## rab24 Ras-related protein Rab-24 in Danio rerio [Q4KME1]

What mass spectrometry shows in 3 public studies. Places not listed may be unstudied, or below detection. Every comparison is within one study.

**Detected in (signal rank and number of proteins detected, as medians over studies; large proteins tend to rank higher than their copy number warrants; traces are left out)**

• embryo — #1600 of 3800 (1 study)
• PAC2 cells — #2300 of 6400 (1 study)
• larval trunk — #3200 of 6800 (1 study)

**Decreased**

• day 28 (late stationary phase) vs day 4 (early exponential phase) [zebrafish PAC2 embryonic cell line cultured cells]: 7.2-fold (n=3)